Title: C2 domain-containing protein 5 (C2cd5) in Mus musculus [Q7TPS5]

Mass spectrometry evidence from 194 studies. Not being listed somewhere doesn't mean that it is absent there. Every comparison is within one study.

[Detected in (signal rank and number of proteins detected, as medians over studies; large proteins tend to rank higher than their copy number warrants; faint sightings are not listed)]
* late 1-cell embryo; #1100 of 5200 (2 studies, 770 to 1400)
* MII oocytes; #1200 of 5200 (2 studies, 830 to 1500)
* late 2-cell embryo; #1300 of 5200 (2 studies, 840 to 1800)
* Th17 cells; #1600 of 6000 (1 study)
* gonadal adipose tissue; #1900 of 6400 (1 study)
* thalamus; #2200 of 8800 (1 study)
* bone marrow; #2100 of 7600 (2 studies, 1400 to 2900)
* 1-cell embryo; #1100 of 2000 (2 studies, 1000 to 1200)
* subcutaneous white adipose tissue; #2100 of 6100 (1 study)
* MIN6 cells; #2500 of 8300 (1 study)
* 2-cell embryo; #1300 of 2200 (1 study)
* naive CD4+ T cells; #1800 of 4200 (2 studies, 1500 to 2100)
* retina; #2300 of 6100 (5 studies, 860 to 3200)
* full-grown oocytes; #1900 of 4200 (1 study)
* activated CD4+ T cells; #2000 of 4600 (2 studies, 1700 to 2300)
* nucleus pulposus; #2000 of 4300 (1 study)
* mini-oocytes; #2400 of 6000 (1 study)
* cerebral cortex; #2600 of 6800 (5 studies, 1800 to 4300)
* spermatocytes; #2700 of 7000 (1 study)
* reticulocytes; #1600 of 2500 (1 study)
* oocytes; #2000 of 3700 (1 study)
* T-cell blasts; #2100 of 4100 (1 study)
* striatum; #2700 of 6100 (6 studies, 1700 to 3300)
* MH22a cells; #2800 of 6300 (1 study)
* dentate gyrus; #2400 of 4700 (1 study)
* CD4+ T cells; #3000 of 7200 (4 studies, 2500 to 3700)
* small intestine; #3000 of 6900 (1 study)
* morula; #2400 of 4300 (2 studies, 1900 to 2900)
* hepatoma cells; #3400 of 8600 (1 study)
* colon epithelium (Mus musculus with Citrobacter rodentium); #2900 of 6300 (1 study)
* B cells; #3200 of 7200 (2 studies, 2700 to 3700)
* hippocampus; #2800 of 5300 (20 studies, middle half 2300 to 3100)
* midbrain; #2700 of 5100 (1 study)
* brain; #3000 of 6100 (21 studies, middle half 2500 to 3400)
* embryonic cerebral cortex; #3000 of 6200 (2 studies, 2100 to 3900)
* neural retina; #3100 of 6200 (2 studies, 3000 to 3300)
* lung neutrophils; #2600 of 4200 (1 study)
* spinal cord macrophages; #3700 of 8400 (1 study)
* lung; #3400 of 7000 (3 studies, 970 to 4600)
* round spermatids; #3400 of 7000 (1 study)
* cerebellum; #3300 of 6700 (4 studies, 2600 to 4400)
* pluripotent stem cells; #3400 of 7000 (1 study)
* bone marrow inflammatory monocytes; #3300 of 6700 (1 study)
* testis; #3800 of 8500 (4 studies, 3000 to 4500)
* glomeruli; #4100 of 9700 (1 study)
* hypothalamus; #3400 of 6700 (4 studies, 2700 to 4700)
* bone marrow-derived macrophages; #3800 of 7800 (3 studies, 3700 to 5500)
* ML-1 cells; #3600 of 7100 (1 study)
* IMG microglial cells; #3800 of 7700 (2 studies, 2900 to 4700)
* cortical neurons (Mus musculus with West Nile virus); #3000 of 4800 (1 study)
* embryonic stem cells; #3600 of 6800 (8 studies, middle half 3300 to 4200)
* prefrontal cortex; #3400 of 6200 (3 studies, 1300 to 3800)
* visceral adipose tissue; #4100 of 8700 (1 study)
* bone marrow neutrophils; #2900 of 4200 (1 study)
* subcutaneous adipose tissue; #4100 of 8700 (1 study)
* neocortex; #3200 of 5100 (1 study)
* nucleus accumbens; #3200 of 5400 (1 study)
* large intestine; #3800 of 7300 (1 study)
* stomach; #3800 of 7100 (1 study)
* primary neurons; #4400 of 9200 (1 study)
* cortical neurons; #3700 of 6500 (4 studies, 2500 to 4800)
* N9 microglia; #3600 of 6300 (1 study)
* Ba/F3 cells; #3200 of 4900 (1 study)
* E0771 cells; #3600 of 6000 (1 study)
* spermatogonia; #4000 of 7300 (1 study)
* small intestine epithelium; #3300 of 4900 (1 study)
* T cells; #3900 of 6800 (2 studies, 3700 to 4100)
* CD8+ T cells; #4000 of 7100 (5 studies, 2700 to 4900)
* pelvis; #3700 of 6100 (1 study)
* intestinal epithelial cells; #4100 of 7300 (1 study)
* AML cells; #3600 of 5600 (1 study)
* kidney; #4100 of 6900 (4 studies, 1100 to 5300)
* lymph node T cells; #4100 of 7000 (1 study)
* colon epithelial cells; #4300 of 7300 (2 studies, 3800 to 4700)
* blood progenitor cells; #4600 of 8300 (1 study)
* jejunum; #4400 of 7600 (2 studies, 3300 to 5600)
* B16 cells; #3800 of 5600 (1 study)
* glomerulus; #4100 of 6300 (1 study)
* dorsal root ganglion; #4500 of 7900 (3 studies, 2100 to 5700)
* NSC-34 cells; #4100 of 6300 (1 study)
* thymus; #4700 of 8000 (1 study)
* blood myeloid cells; #4000 of 6000 (1 study)
* liver; #4700 of 8000 (4 studies, 2200 to 6000)
* spleen; #4800 of 8300 (5 studies, 1400 to 5800)
* RAW264.7 cells; #4200 of 6200 (1 study)
* tenocytes; #4200 of 6200 (1 study)
* forearm bone; #4300 of 6400 (1 study)
* brown adipose tissue; #4700 of 7900 (1 study)
* cortical astrocytes; #4300 of 6500 (1 study)
* cytotoxic T cells; #4400 of 6800 (3 studies, 3800 to 4600)
* muscle stem cells; #4400 of 6900 (1 study)
* B16-F10 cells; #4600 of 7400 (1 study)
* pancreatic islets; #5000 of 8500 (2 studies, 4700 to 5400)
* pancreas; #4800 of 7400 (2 studies, 4700 to 4800)
* hippocampal neurons; #4700 of 7300 (2 studies, 4300 to 5200)
* Th2 cells; #4700 of 7200 (2 studies, 4600 to 4900)
* fibroblasts; #5000 of 7900 (1 study)
* embryo head; #4900 of 7400 (1 study)
* kidney glomerulus; #5500 of 8800 (1 study)
* podocytes; #5100 of 7400 (1 study)
* anterior presomitic mesoderm; #5300 of 7800 (1 study)
* somites; #5300 of 7800 (1 study)
* posterior presomitic mesoderm; #5400 of 7800 (1 study)
* microglia; #5700 of 8500 (2 studies, 5000 to 6400)
* embryonic fibroblasts; #6000 of 8800 (1 study)

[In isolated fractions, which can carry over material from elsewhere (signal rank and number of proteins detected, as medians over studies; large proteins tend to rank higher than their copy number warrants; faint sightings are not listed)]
* cerebral cortex, synaptoneurosomes; #1400 of 8600 (1 study)
* brain, membranes; #960 of 4300 (2 studies, 840 to 1100)

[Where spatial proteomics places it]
* plasma membrane; cortical neurons

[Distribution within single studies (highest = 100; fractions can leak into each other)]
* brain 100, kidney 45, liver 28
* late 1-cell embryo 100, MII oocytes 90, late 2-cell embryo 73, 4-cell embryo 62, down to blastocyst 18
* brain 100, kidney 49, liver 45
* kidney 100, lung 86, heart 80, spleen 48, down to small intestine 12
* dorsal spinal cord 100, dorsal root ganglion 50, sciatic nerve 29

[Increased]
* Ant2 knockout vs wild type, in CD8 T cells from spleen of mice: quantified only in Ant2 knockout (n=5)
* mTOR inhibitor (48 h) vs untreated, in mouse E14 embryonic stem cells: 2.5x (n=3)
* postnatal day 5 vs day 2, in oocytes isolated from mouse ovaries: 2.9x (n=6)

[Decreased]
* anti-IgM + anti-CD40 (40 h) vs naive, in B cells purified from lymph nodes of adult C57BL/6 mice: 2x (n=3)
* CD3/CD28 activation for 48 h vs non-stimulated, empty vector, in primary CD4+ T cells from mice transduced with an empty vector: 1.6x (n=4)
* CD3/CD28 stimulation for 48 h vs not stimulated, Foxk1 knockout, in CD8+ T cells from wild-type mice: 1.6x (n=4)
* wild-type C. rodentium-attached cells (6 dpi) vs uninfected, in EpCAM+ colonic epithelial cells sorted from distal colon of C57BL/6 mice: 1.5x (n=3)
* CRM12 C. rodentium-attached cells (6 dpi) vs uninfected, in EpCAM+ colonic epithelial cells sorted from distal colon of C57BL/6 mice: 1.5x (n=3)
* cycloheximide (12 h) vs untreated (12 h), in cultured early preimplantation embryos of mice: 1.8x (n=2)
* serum/LIF steady state vs 2iL ground state, in mouse E14Tg2a embryonic stem cells: quantified only in 2iL ground state (n=3)
* epiblast-like stem cells (72 h) vs 2iL ground state, in mouse E14Tg2a embryonic stem cells: quantified only in 2iL ground state (n=3)
* 2iL to serum/LIF for 1 day vs 2iL, in mouse E14Tg2a embryonic stem cells: quantified only in 2iL ground state (n=3)
* 2iL to serum/LIF for 3 days vs 2iL, in mouse E14Tg2a embryonic stem cells: quantified only in 2iL ground state (n=3)
* 48 h vs 0 h, in mouse embryonic stem cell-derived gastruloids: 2.1x (n=3)
* 120 h vs 0 h, in mouse embryonic stem cell-derived gastruloids: 2.3x (n=3)

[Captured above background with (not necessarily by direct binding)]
* anti-α1 IP vs anti-Gria2/3 control IP, in immunoprecipitates from mouse hippocampus extract: quantified only in Hc α1 IP (n=4)

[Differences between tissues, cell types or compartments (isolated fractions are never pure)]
* cerebellum vs frontal cortex, in Mus musculus: 1.5x lower (n=8)
* dorsal spinal cord vs dorsal root ganglia, in Mus musculus: 2x higher (n=6)
* kidney vs brain, in Mus musculus: 2.3x lower (n=2)
* kidney vs brain, in Mus musculus: 2.1x lower (n=2)
* liver vs brain, in Mus musculus: 3.6x lower (n=2)
* liver vs brain, in Mus musculus: 2.3x lower (n=2)
* TIS vs parental cell lysate, in Mus musculus T-cell blasts: 3.1x higher (n=3)
* exosomes vs parental cell lysate, in Mus musculus T-cell blasts: 2.5x higher (n=3)
* TIS vs parental cell lysate, in Mus musculus T-cell blasts: 6.1x higher (n=3)

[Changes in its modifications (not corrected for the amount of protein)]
* S260 phosphorylation (Q7TPS5): chronic insulin vs untreated, both insulin-stimulated, in mouse 3T3-L1 adipocytes differentiated in culture: 1.6x lower (n=4)
* S260 phosphorylation (Q7TPS5): dexamethasone vs untreated, both insulin-stimulated, in mouse 3T3-L1 adipocytes differentiated in culture: 1.7x lower (n=4)
* S260 phosphorylation (Q7TPS5): TNF vs untreated, both insulin-stimulated, in mouse 3T3-L1 adipocytes differentiated in culture: 1.6x lower (n=4)
* S260 phosphorylation (Q7TPS5): antimycin A vs untreated, both insulin-stimulated, in mouse 3T3-L1 adipocytes differentiated in culture: 1.5x lower (n=4)
* S260 phosphorylation (Q7TPS5): dexamethasone vs untreated, both unstimulated, in mouse 3T3-L1 adipocytes differentiated in culture: 1.7x lower (n=4)
* S281 phosphorylation (Q7TPS5): JAK2 V617F vs wild-type JAK2, both untreated, in mouse Ba/F3 pro-B cells expressing JAK2: 2.8x higher (n=4)
* S284 phosphorylation (Q7TPS5): insulin (100 nM, 10 min) vs no insulin, in control cells, in mouse 3T3-L1 adipocytes differentiated in culture: 3.9x higher (n=6)
* S284 phosphorylation (Q7TPS5): insulin (100 nM, 10 min) vs no insulin, in MPQ-treated cells, in mouse 3T3-L1 adipocytes differentiated in culture: 3.1x higher (n=4)
* S284 phosphorylation (Q7TPS5): chronic insulin vs untreated, both insulin-stimulated, in mouse 3T3-L1 adipocytes differentiated in culture: 1.7x lower (n=4)
* S284 phosphorylation (Q7TPS5): dexamethasone vs untreated, both unstimulated, in mouse 3T3-L1 adipocytes differentiated in culture: 5.4x lower (n=4)
* S293 phosphorylation (Q7TPS5): JAK2 V617F vs wild-type JAK2, both untreated, in mouse Ba/F3 pro-B cells expressing JAK2: 3.8x higher (n=4)
* S293 phosphorylation (Q7TPS5): EPO vs untreated, wild-type JAK2, in mouse Ba/F3 pro-B cells expressing JAK2: 2.7x higher (n=4)
* S293 phosphorylation (Q7TPS5): ruxolitinib and EPO vs EPO alone, wild-type JAK2, in mouse Ba/F3 pro-B cells expressing JAK2: 2.2x lower (n=4)
* S293 phosphorylation (Q7TPS5): 6 h of epiblast-like cell induction vs untreated, in mouse embryonic stem cells (E14TG2a) differentiated towards epiblast-like cells: quantified only in 6 h (n=4)
* S293 phosphorylation (UID86816): 1 Gy X-rays vs unirradiated, 5 min after irradiation, in mouse IB10 embryonic stem cells: 2.7x higher (n=6)
* S293 phosphorylation (UID86816): 0.1 Gy X-rays vs unirradiated, 24 h after irradiation, in mouse IB10 embryonic stem cells: 3.6x higher (n=6)
* S295 phosphorylation (Q7TPS5): insulin (100 nM, 10 min) vs no insulin, in control cells, in mouse 3T3-L1 adipocytes differentiated in culture: 3.4x higher (n=6)
* S295 phosphorylation (Q7TPS5): insulin (100 nM, 10 min) vs no insulin, in MPQ-treated cells, in mouse 3T3-L1 adipocytes differentiated in culture: 6.1x higher (n=4)
* S295 phosphorylation (Q7TPS5): ruxolitinib and EPO vs EPO alone, wild-type JAK2, in mouse Ba/F3 pro-B cells expressing JAK2: 2x lower (n=4)
* S295 phosphorylation (Q7TPS5): HBSS starvation (1 h) vs fed DMEM, in ULK1-re-expressing cells, in ULK1/ULK2 double knockout mouse embryonic fibroblasts: 2.3x lower (n=5)
* S305 phosphorylation (Q7TPS5): BCNU and auranofin (2 h) vs untreated, both without insulin, in 3T3-L1 adipocytes differentiated in culture from fibroblasts: 1.9x higher (n=4)
* S305 phosphorylation (Q7TPS5): 4OHT induction of cRAF-ErT2 (2 h) vs non-induced, both with DMSO, in Erk1-knockout, Erk2-null mouse embryonic stem cells expressing analogue-sensitive Erk2 Q103A and inducible cRAF-ErT2: 1.7x higher (n=3)
* S305 phosphorylation (Q7TPS5): 1-NM-PP1 vs DMSO pretreatment, both with 4OHT induction, in Erk1-knockout, Erk2-null mouse embryonic stem cells expressing analogue-sensitive Erk2 Q103A and inducible cRAF-ErT2: 1.5x lower (n=3)
* S323 phosphorylation (Q7TPS5): Ybx1 shRNA knockdown vs non-targeting shRNA, in mouse Ba/F3 pro-B cells expressing JAK2 V617F: 3.8x lower (n=4)
* S659 phosphorylation (Q7TPS5): ruxolitinib and EPO vs EPO alone, wild-type JAK2, in mouse Ba/F3 pro-B cells expressing JAK2: 1.9x lower (n=4)
* S659 phosphorylation (UID73242): 0.1 Gy X-rays vs unirradiated, 0.5 h after irradiation, in mouse IB10 embryonic stem cells: 1.6x lower (n=6)
* S661 phosphorylation (Q7TPS5): antimycin A vs untreated, both insulin-stimulated, in mouse 3T3-L1 adipocytes differentiated in culture: 3.5x lower (n=4)
* S661 phosphorylation (Q7TPS5): JAK2 V617F vs wild-type JAK2, both untreated, in mouse Ba/F3 pro-B cells expressing JAK2: 7x lower (n=4)
* S661 phosphorylation (Q7TPS5): ruxolitinib and EPO vs EPO alone, wild-type JAK2, in mouse Ba/F3 pro-B cells expressing JAK2: 4.3x higher (n=4)
* S661 phosphorylation (Q7TPS5): 1-NM-PP1 vs DMSO pretreatment, both with 4OHT induction, in Erk1-knockout, Erk2-null mouse embryonic stem cells expressing analogue-sensitive Erk2 Q103A and inducible cRAF-ErT2: 1.4x higher (n=3)
* S662 phosphorylation (Q7TPS5): ruxolitinib and EPO vs EPO alone, wild-type JAK2, in mouse Ba/F3 pro-B cells expressing JAK2: 2.6x lower (n=4)
* S671 phosphorylation (Q7TPS5): JAK2 V617F vs wild-type JAK2, both untreated, in mouse Ba/F3 pro-B cells expressing JAK2: quantified only in WT untreated (n=4)
* T285 phosphorylation (Q7TPS5): insulin (100 nM, 10 min) vs no insulin, in control cells, in mouse 3T3-L1 adipocytes differentiated in culture: 3.9x higher (n=6)
* T285 phosphorylation (Q7TPS5): insulin (100 nM, 10 min) vs no insulin, in chronic insulin-treated cells, in mouse 3T3-L1 adipocytes differentiated in culture: 2.5x higher (n=4)
* T285 phosphorylation (Q7TPS5): insulin (100 nM, 10 min) vs no insulin, in dexamethasone-treated cells, in mouse 3T3-L1 adipocytes differentiated in culture: 7.3x higher (n=4)
* T285 phosphorylation (Q7TPS5): insulin (100 nM, 10 min) vs no insulin, in MPQ-treated cells, in mouse 3T3-L1 adipocytes differentiated in culture: 3.9x higher (n=4); this study has 6 more such comparisons
* T314 phosphorylation (UID131118): 1 Gy X-rays vs unirradiated, 5 min after irradiation, in mouse IB10 embryonic stem cells: 1.8x higher (n=6)
* T339 phosphorylation (Q7TPS5): JAK2 V617F vs wild-type JAK2, both untreated, in mouse Ba/F3 pro-B cells expressing JAK2: 2.2x lower (n=4)
* T339 phosphorylation (Q7TPS5): EPO vs untreated, wild-type JAK2, in mouse Ba/F3 pro-B cells expressing JAK2: quantified only in WT untreated (n=4)
* T339 phosphorylation (Q7TPS5): 4OHT induction of cRAF-ErT2 (2 h) vs non-induced, both with DMSO, in Erk1-knockout, Erk2-null mouse embryonic stem cells expressing analogue-sensitive Erk2 Q103A and inducible cRAF-ErT2: 2x higher (n=3)
* T666 phosphorylation (Q7TPS5): 1-NM-PP1 vs DMSO pretreatment, both with 4OHT induction, in Erk1-knockout, Erk2-null mouse embryonic stem cells expressing analogue-sensitive Erk2 Q103A and inducible cRAF-ErT2: 1.6x higher (n=3)